## Glucose energy-metabolism intermediates in skeletal muscle of non-tumor-bearing BALB/c mice

Skeletal muscle was taken from untreated BALB/c mice without tumors, which served as the healthy reference in a mouse model of chemotherapy-induced cancer cachexia. A targeted LC-MS/MS panel in multiple-reaction-monitoring mode measured intermediates of glycolysis, the pentose phosphate pathway and the citric acid cycle, together with adenine nucleotides.

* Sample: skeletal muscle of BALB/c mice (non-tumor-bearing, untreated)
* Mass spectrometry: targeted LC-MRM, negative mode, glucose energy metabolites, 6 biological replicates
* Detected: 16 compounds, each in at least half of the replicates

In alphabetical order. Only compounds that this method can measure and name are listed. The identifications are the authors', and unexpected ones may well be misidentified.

3-Phosphoglyceric acid; 6-Phosphogluconic acid; AMP; ATP; Citric acid; Fructose 1,6-bisphosphate; Fumaric acid; Glucose; Glucose 6-phosphate; Lactic acid; Malic acid; Phosphoenolpyruvic acid; Pyruvic acid; Ribose 5-phosphate; Sedoheptulose 7-phosphate; Succinic acid.

The panel spans glycolysis (glucose through pyruvate and lactate), the pentose phosphate pathway (6-phosphogluconate, ribose 5-phosphate, sedoheptulose 7-phosphate), the citric acid cycle and ATP and AMP. Phosphorylated glycolytic intermediates and ATP turn over within seconds after blood supply stops, so their levels depend on how fast the tissue was frozen.